== LOC107057078 (Aldedh domain-containing protein), Gallus gallus [E1BT93] ==

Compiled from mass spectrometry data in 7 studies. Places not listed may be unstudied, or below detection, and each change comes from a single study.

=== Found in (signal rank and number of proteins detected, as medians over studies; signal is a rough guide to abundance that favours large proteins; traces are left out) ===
bursa of Fabricius (Gallus gallus with Reticuloendotheliosis virus)	#260 of 5600 (1 study)
breast muscle	#140 of 1300 (1 study)
chondrogenic micromass culture	#460 of 5900 (1 study)
midbrain	#940 of 5800 (1 study)
liver	#3300 of 5300 (1 study)

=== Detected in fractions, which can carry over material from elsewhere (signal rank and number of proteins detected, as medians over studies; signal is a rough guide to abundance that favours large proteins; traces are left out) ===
pectoralis major muscle, sarcoplasmic reticulum	#160 of 1700 (1 study)

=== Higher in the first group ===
day 15 vs day 1 of chondrogenic culture, in chondrogenic micromass cultures from chicken embryonic limb bud chondroprogenitor cells: 1.6-fold (n=3)
day 6 vs day 1 of chondrogenic culture, in chondrogenic micromass cultures from chicken embryonic limb bud chondroprogenitor cells: 1.7-fold (n=3)

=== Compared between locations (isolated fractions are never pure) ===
migrasomes (trypsin) vs cell body, in Gallus gallus embryo cells: 2-fold higher (n=2)